# rpsC – Small ribosomal subunit protein uS3 in Helicobacter pylori [Q9ZJR9]

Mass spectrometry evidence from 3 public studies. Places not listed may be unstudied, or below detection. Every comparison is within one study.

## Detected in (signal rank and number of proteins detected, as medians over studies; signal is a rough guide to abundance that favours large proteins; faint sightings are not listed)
cultured cells: no. 160 of 1100 (3 studies, 130 to 360)

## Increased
shaving supernatant of live Helicobacter pylori strain J99 cells; trypsin shaving vs no trypsin, 10 min, unfixed cells: 13-fold (n=4)
shaving supernatant of live Helicobacter pylori strain J99 cells; trypsin shaving vs no trypsin, 20 min, unfixed cells: 33-fold (n=4)
shaving supernatant of live Helicobacter pylori strain J99 cells; trypsin shaving vs no trypsin, 30 min, unfixed cells: 39-fold (n=4)
shaving supernatant of live Helicobacter pylori strain J99 cells; trypsin shaving vs no trypsin, 30 min, PFA-fixed cells: 1.9-fold (n=4)